Ribonuclease P/MRP 38 subunit (Human) (Rpp38) in Rattus norvegicus

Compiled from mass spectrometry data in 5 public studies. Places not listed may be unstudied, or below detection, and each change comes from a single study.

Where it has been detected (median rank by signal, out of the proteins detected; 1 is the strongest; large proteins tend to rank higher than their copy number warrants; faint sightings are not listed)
heart primordium: no. 3500 of 7200 (1 study)
INS-1 cells: no. 3200 of 5000 (1 study)
INS-1E cells: no. 4800 of 10000 (1 study)
primitive heart tube: no. 4000 of 7100 (1 study)
bone marrow mesenchymal stromal cells: no. 4200 of 7300 (1 study)
neurointermediate lobe of pituitary: no. 4500 of 6800 (1 study)

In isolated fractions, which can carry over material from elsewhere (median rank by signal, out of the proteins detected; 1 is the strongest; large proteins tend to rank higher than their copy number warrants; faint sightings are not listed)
INS-1E cells, nucleus: no. 1600 of 9300 (1 study)

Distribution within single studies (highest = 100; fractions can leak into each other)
fractions of INS-1E cells: nucleus 100, whole 13, membranes 12, cytoplasm 9

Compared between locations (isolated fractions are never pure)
cytoplasm vs total lysate [Rattus norvegicus INS-1E cells]: 1.7x lower (n=3)
nucleus vs total lysate [Rattus norvegicus INS-1E cells]: 7x higher (n=3)